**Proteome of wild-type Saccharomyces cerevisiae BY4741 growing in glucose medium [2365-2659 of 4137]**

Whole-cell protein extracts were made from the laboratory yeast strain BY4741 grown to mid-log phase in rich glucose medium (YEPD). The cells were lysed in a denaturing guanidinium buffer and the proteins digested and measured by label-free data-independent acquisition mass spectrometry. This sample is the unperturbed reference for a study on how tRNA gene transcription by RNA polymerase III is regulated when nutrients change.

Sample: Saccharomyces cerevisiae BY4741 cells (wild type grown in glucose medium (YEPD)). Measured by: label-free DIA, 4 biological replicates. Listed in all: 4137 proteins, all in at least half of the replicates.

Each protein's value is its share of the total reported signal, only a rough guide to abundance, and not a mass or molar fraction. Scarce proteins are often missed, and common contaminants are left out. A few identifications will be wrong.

| Rank | Gene name | Accession | Abundance (ppm) |
| --- | --- | --- | --- |
| 2365 | PEX25 | Q02969 | 14 |
| 2366 | YJU2 | P28320 | 14 |
| 2367 | CYB2 | P00175 | 14 |
| 2368 | MYO3 | P36006 | 14 |
| 2369 | ADH5 | P38113 | 14 |
| 2370 | GEA1 | P47102 | 14 |
| 2371 | SPL2 | P38839 | 14 |
| 2372 | MHF2 | Q3E829 | 14 |
| 2373 | LGE1 | Q02796 | 14 |
| 2374 | POC4 | Q12245 | 14 |
| 2375 | TRM2 | P33753 | 14 |
| 2376 | NUP133 | P36161 | 14 |
| 2377 | SEC2 | P17065 | 14 |
| 2378 | ATG44 | Q2V2P4 | 14 |
| 2379 | AIM18 | P38884 | 14 |
| 2380 | UTP22 | P53254 | 14 |
| 2381 | CAF40 | P53829 | 14 |
| 2382 | STE12 | P13574 | 14 |
| 2383 | TSC10 | P38342 | 14 |
| 2384 | RCO1 | Q04779 | 14 |
| 2385 | ADH2 | P00331 | 14 |
| 2386 | CRZ1 | P53968 | 14 |
| 2387 | YBL055C | P34220 | 14 |
| 2388 | RXT3 | Q07458 | 14 |
| 2389 | THO2 | P53552 | 14 |
| 2390 | MRPL24 | P36525 | 14 |
| 2391 | DSD1 | P53095 | 14 |
| 2392 | SRB6 | P32570 | 14 |
| 2393 | ROT2 | P38138 | 14 |
| 2394 | YPR114W | Q06107 | 14 |
| 2395 | KTI12 | P34253 | 14 |
| 2396 | POL1 | P13382 | 14 |
| 2397 | TRS23 | Q03784 | 14 |
| 2398 | GRX6 | Q12438 | 14 |
| 2399 | DCD1 | P06773 | 14 |
| 2400 | YBR056W | P38081 | 14 |
| 2401 | LEC1 | Q06839 | 14 |
| 2402 | COS6/COS1 | P53344 | 13 |
| 2403 | SED5 | Q01590 | 13 |
| 2404 | FPK1 | P53739 | 13 |
| 2405 | FAA3 | P39002 | 13 |
| 2406 | SRP72 | P38688 | 13 |
| 2407 | CBK1 | P53894 | 13 |
| 2408 | BPL1 | P48445 | 13 |
| 2409 | GRX8 | Q05926 | 13 |
| 2410 | RIF1 | P29539 | 13 |
| 2411 | TOS4 | Q06266 | 13 |
| 2412 | ADP1 | P25371 | 13 |
| 2413 | YNR068C | P53754 | 13 |
| 2414 | STE23 | Q06010 | 13 |
| 2415 | SWC3 | P31376 | 13 |
| 2416 | CWC25 | P53854 | 13 |
| 2417 | GCY1 | P14065 | 13 |
| 2418 | DHR2 | P36009 | 13 |
| 2419 | HSK3 | P69852 | 13 |
| 2420 | SCT1 | P32784 | 13 |
| 2421 | FUB1 | P25659 | 13 |
| 2422 | NKP1 | Q12493 | 13 |
| 2423 | YDR248C | Q03786 | 13 |
| 2424 | YMR130W | Q04223 | 13 |
| 2425 | SKO1 | Q02100 | 13 |
| 2426 | NRM1 | P53718 | 13 |
| 2427 | DNF2 | Q12675 | 13 |
| 2428 | MRPL33 | P20084 | 13 |
| 2429 | HBS1 | P32769 | 13 |
| 2430 | FOL1 | P53848 | 13 |
| 2431 | CHS3 | P29465 | 13 |
| 2432 | CMC1 | P36064 | 13 |
| 2433 | MPD1 | Q12404 | 13 |
| 2434 | CYT2 | Q00873 | 13 |
| 2435 | RPC31 | P17890 | 13 |
| 2436 | YGL041W-A | P0C5N3 | 13 |
| 2437 | PIH1 | P38768 | 13 |
| 2438 | LUC7 | Q07508 | 13 |
| 2439 | TOP1 | P04786 | 13 |
| 2440 | FAB1 | P34756 | 13 |
| 2441 | HMG2 | P12684 | 13 |
| 2442 | MKS1 | P34072 | 13 |
| 2443 | KIN1 | P13185 | 13 |
| 2444 | WHI4 | Q07655 | 13 |
| 2445 | PRP11 | Q07350 | 13 |
| 2446 | MNN1 | P39106 | 13 |
| 2447 | DEG1 | P31115 | 13 |
| 2448 | CIN2 | P46670 | 13 |
| 2449 | ANB1 | P19211 | 13 |
| 2450 | NPY1 | P53164 | 13 |
| 2451 | FDO1 | P40214 | 13 |
| 2452 | FAU1 | P40099 | 13 |
| 2453 | ALR1 | Q08269 | 13 |
| 2454 | FAP1 | P53971 | 13 |
| 2455 | IOC3 | P43596 | 13 |
| 2456 | FYV4 | P38783 | 13 |
| 2457 | CSE2 | P33308 | 13 |
| 2458 | SAM37 | P50110 | 13 |
| 2459 | SLT2 | Q00772 | 13 |
| 2460 | PEA2 | P40091 | 13 |
| 2461 | SKG1 | P36169 | 13 |
| 2462 | HDA1 | P53973 | 13 |
| 2463 | SEG2 | P34250 | 13 |
| 2464 | YOL036W | Q08206 | 13 |
| 2465 | HPM1 | P40481 | 13 |
| 2466 | RER2 | P35196 | 13 |
| 2467 | JJJ1 | P53863 | 13 |
| 2468 | MOB1 | P40484 | 13 |
| 2469 | MGR1 | P25573 | 13 |
| 2470 | SDH7 | Q04401 | 13 |
| 2471 | COQ5 | P49017 | 13 |
| 2472 | YIL161W | P40449 | 13 |
| 2473 | KCS1 | Q12494 | 13 |
| 2474 | APM1 | Q00776 | 13 |
| 2475 | HBN1 | Q96VH4 | 12 |
| 2476 | PHO2 | P07269 | 12 |
| 2477 | MET4 | P32389 | 12 |
| 2478 | RPC34 | P32910 | 12 |
| 2479 | CKA1 | P15790 | 12 |
| 2480 | YMR102C | Q03177 | 12 |
| 2481 | NST1 | P53935 | 12 |
| 2482 | IOC2 | Q12072 | 12 |
| 2483 | MET3 | P08536 | 12 |
| 2484 | IGD1 | P43598 | 12 |
| 2485 | MSW1 | P04803 | 12 |
| 2486 | VAC14 | Q06708 | 12 |
| 2487 | MCM5 | P29496 | 12 |
| 2488 | YER079W | P40052 | 12 |
| 2489 | MSP1 | P28737 | 12 |
| 2490 | HIS2 | P38635 | 12 |
| 2491 | CYC7 | P00045 | 12 |
| 2492 | DPH1 | P40487 | 12 |
| 2493 | EAF6 | P47128 | 12 |
| 2494 | SRO7 | Q12038 | 12 |
| 2495 | MRPL23 | Q12487 | 12 |
| 2496 | SRY1 | P36007 | 12 |
| 2497 | YIL108W | P40483 | 12 |
| 2498 | ISN1 | Q99312 | 12 |
| 2499 | POL31 | P46957 | 12 |
| 2500 | PGC1 | Q08959 | 12 |
| 2501 | OST1 | P41543 | 12 |
| 2502 | MCM7 | P38132 | 12 |
| 2503 | LOS1 | P33418 | 12 |
| 2504 | YDR476C | Q03362 | 12 |
| 2505 | UBR1 | P19812 | 12 |
| 2506 | DPH6 | Q12429 | 12 |
| 2507 | BUD3 | P25558 | 12 |
| 2508 | RSC30 | P38781 | 12 |
| 2509 | RSC4 | Q02206 | 12 |
| 2510 | BRE2 | P43132 | 12 |
| 2511 | NAM9 | P27929 | 12 |
| 2512 | MAK10 | Q02197 | 12 |
| 2513 | BYE1 | P36106 | 12 |
| 2514 | SET5 | P38890 | 12 |
| 2515 | YNL320W | P42840 | 12 |
| 2516 | HEM14 | P40012 | 12 |
| 2517 | SSL1 | Q04673 | 12 |
| 2518 | YKL063C | P35725 | 12 |
| 2519 | BNA5 | Q05979 | 12 |
| 2520 | RMD1 | Q03441 | 12 |
| 2521 | HPR1 | P17629 | 12 |
| 2522 | DAT1 | P13483 | 12 |
| 2523 | BIK1 | P11709 | 12 |
| 2524 | OCA4 | P25366 | 12 |
| 2525 | NEO1 | P40527 | 12 |
| 2526 | PRP40 | P33203 | 12 |
| 2527 | RTT10 | Q08924 | 12 |
| 2528 | GYL1 | Q04322 | 12 |
| 2529 | RIM4 | P38741 | 12 |
| 2530 | UTP6 | Q02354 | 12 |
| 2531 | DAD1 | Q12248 | 12 |
| 2532 | BNA4 | P38169 | 12 |
| 2533 | JAC1 | P53193 | 12 |
| 2534 | YNL115C | P53925 | 12 |
| 2535 | RAD51 | P25454 | 12 |
| 2536 | RAV1 | P47104 | 12 |
| 2537 | PRM15 | Q03262 | 12 |
| 2538 | FLC3 | P53121 | 12 |
| 2539 | TAF13 | P11747 | 12 |
| 2540 | SFB2 | P53953 | 12 |
| 2541 | BNI4 | P53858 | 12 |
| 2542 | DSL1 | P53847 | 12 |
| 2543 | RRT2 | P38332 | 12 |
| 2544 | SPE2 | P21182 | 12 |
| 2545 | AIM6 | Q07716 | 12 |
| 2546 | ALG1 | P16661 | 12 |
| 2547 | OTU1 | P43558 | 12 |
| 2548 | MRPL27 | P36526 | 12 |
| 2549 | UBX2 | Q04228 | 12 |
| 2550 | SRB5 | P32585 | 12 |
| 2551 | MET14 | Q02196 | 12 |
| 2552 | CAB5 | Q03941 | 12 |
| 2553 | TAF7 | Q05021 | 12 |
| 2554 | HIT1 | P46973 | 12 |
| 2555 | COG5 | P53951 | 12 |
| 2556 | SHR3 | Q02774 | 12 |
| 2557 | DPB11 | P47027 | 12 |
| 2558 | CHS1 | P08004 | 12 |
| 2559 | TRM11 | Q12463 | 12 |
| 2560 | SYG1 | P40528 | 12 |
| 2561 | UNG1 | P12887 | 12 |
| 2562 | DRS2 | P39524 | 12 |
| 2563 | PCK1 | P10963 | 11 |
| 2564 | FZF1 | P32805 | 11 |
| 2565 | SIR2 | P06700 | 11 |
| 2566 | BIM1 | P40013 | 11 |
| 2567 | MSH2 | P25847 | 11 |
| 2568 | SPT3 | P06844 | 11 |
| 2569 | RQT4 | P36119 | 11 |
| 2570 | SKG3 | Q06315 | 11 |
| 2571 | PEF1 | P53238 | 11 |
| 2572 | OXR1 | Q08952 | 11 |
| 2573 | SWC4 | P53201 | 11 |
| 2574 | SDS24 | P38314 | 11 |
| 2575 | BMT5 | P40493 | 11 |
| 2576 | IRC21 | Q04772 | 11 |
| 2577 | MSY1 | P48527 | 11 |
| 2578 | PEX30 | Q06169 | 11 |
| 2579 | UBX3 | Q12229 | 11 |
| 2580 | DSE4 | P53753 | 11 |
| 2581 | YSP2 | Q06681 | 11 |
| 2582 | PAP1 | P29468 | 11 |
| 2583 | MRPL49 | P40858 | 11 |
| 2584 | OPT1 | P40897 | 11 |
| 2585 | KTR6 | P54070 | 11 |
| 2586 | FMP10 | P40098 | 11 |
| 2587 | IBD2 | P53892 | 11 |
| 2588 | AVL9 | Q12500 | 11 |
| 2589 | CPP1 | P38216 | 11 |
| 2590 | CPR8 | P53728 | 11 |
| 2591 | AIM44 | Q99299 | 11 |
| 2592 | RPI1 | P23250 | 11 |
| 2593 | ROX1 | P25042 | 11 |
| 2594 | MSS51 | P32335 | 11 |
| 2595 | GAL11 | P19659 | 11 |
| 2596 | LRO1 | P40345 | 11 |
| 2597 | BOI1 | P38041 | 11 |
| 2598 | LOA1 | Q06508 | 11 |
| 2599 | MHO1 | P47085 | 11 |
| 2600 | RNY1 | Q02933 | 11 |
| 2601 | YAE1 | P47118 | 11 |
| 2602 | SPP41 | P38904 | 11 |
| 2603 | SUM1 | P46676 | 11 |
| 2604 | SVP26 | P38869 | 11 |
| 2605 | SAP1 | P39955 | 11 |
| 2606 | CDC9 | P04819 | 11 |
| 2607 | ATP12 | P22135 | 11 |
| 2608 | MUK1 | Q02866 | 11 |
| 2609 | CPR2 | P23285 | 11 |
| 2610 | VPS13 | Q07878 | 11 |
| 2611 | POL12 | P38121 | 11 |
| 2612 | MRPL22 | P53881 | 11 |
| 2613 | SFL1 | P20134 | 11 |
| 2614 | YNL035C | P53962 | 11 |
| 2615 | SPC34 | P36131 | 11 |
| 2616 | NVJ1 | P38881 | 11 |
| 2617 | MET5 | P47169 | 11 |
| 2618 | NUP84 | P52891 | 11 |
| 2619 | MRP49 | P32388 | 11 |
| 2620 | WSC2 | P53832 | 11 |
| 2621 | DFG5 | Q05031 | 11 |
| 2622 | VTA1 | Q06263 | 11 |
| 2623 | SMY1 | P32364 | 11 |
| 2624 | MRPL11 | P36521 | 11 |
| 2625 | SPC105 | P53148 | 11 |
| 2626 | ANT1 | Q06497 | 11 |
| 2627 | FYV6 | P53913 | 11 |
| 2628 | MCM2 | P29469 | 11 |
| 2629 | RFS1 | P38234 | 11 |
| 2630 | GTR2 | P53290 | 11 |
| 2631 | LIP2 | Q06005 | 11 |
| 2632 | FAA2 | P39518 | 11 |
| 2633 | RET1 | P22276 | 11 |
| 2634 | PBY1 | P38254 | 11 |
| 2635 | BOL2 | P53082 | 11 |
| 2636 | SEC3 | P33332 | 11 |
| 2637 | PEP5 | P12868 | 11 |
| 2638 | TSA2 | Q04120 | 11 |
| 2639 | UME1 | Q03010 | 11 |
| 2640 | ATG3 | P40344 | 11 |
| 2641 | RKM1 | Q08961 | 11 |
| 2642 | ERV2 | Q12284 | 11 |
| 2643 | SKY1 | Q03656 | 11 |
| 2644 | COX20 | Q04935 | 11 |
| 2645 | VPS35 | P34110 | 11 |
| 2646 | TFB6 | Q08816 | 11 |
| 2647 | STB1 | P42845 | 11 |
| 2648 | PDC2 | P32896 | 11 |
| 2649 | GLC3 | P32775 | 11 |
| 2650 | TNA1 | P53322 | 11 |
| 2651 | NMD5 | P46970 | 11 |
| 2652 | SNP1 | Q00916 | 11 |
| 2653 | CTK1 | Q03957 | 11 |
| 2654 | SAP185 | P40856 | 11 |
| 2655 | BCD1 | P38772 | 11 |
| 2656 | YDR461C-A | Q2V2P7 | 11 |
| 2657 | POP3 | P53833 | 11 |
| 2658 | GUF1 | P46943 | 11 |
| 2659 | YNL194C | P40169 | 11 |